# Polar metabolites (negative-ion HILIC panel) in bottom-ice particulate matter from Arctic sea ice

Bottom 5 cm sections of Chukchi Sea ice cores were melted into artificial seawater and filtered, and the particulate matter was extracted for polar metabolites. This panel covers organic acids, sugar phosphates, nucleotides and sulfonates. Sulfonates such as isethionate and taurine are emerging as diatom osmolytes and sulfur currencies in the ocean.

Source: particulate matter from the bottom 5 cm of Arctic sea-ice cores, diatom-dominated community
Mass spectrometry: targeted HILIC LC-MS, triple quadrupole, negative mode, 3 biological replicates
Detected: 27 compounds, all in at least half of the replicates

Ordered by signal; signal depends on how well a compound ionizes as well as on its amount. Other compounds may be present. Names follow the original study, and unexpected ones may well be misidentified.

Isethionic acid
Taurine
Citric acid
Gluconic acid
Cysteic acid
2-Oxoglutaric acid
Glycerol 3-phosphate
Methyl 3-methylthiopropionate
Uridine
Glucose 1-phosphate
UDP-glucose
Fructose 6-phosphate
Glucose 6-phosphate
Succinic acid
AMP
Ribose 5-phosphate
cGMP
UDP-glucosamine
FAD
Sulfolactic acid
Fumaric acid
Shikimic acid
Trehalose
Aconitic acid
Riboflavin phosphate
GMP
Thymine

Sulfonates are prominent: isethionic acid, taurine and cysteic acid all rank near the top, alongside the central-metabolism acids citrate and 2-oxoglutarate. This fits the growing evidence that diatoms make and accumulate sulfonates.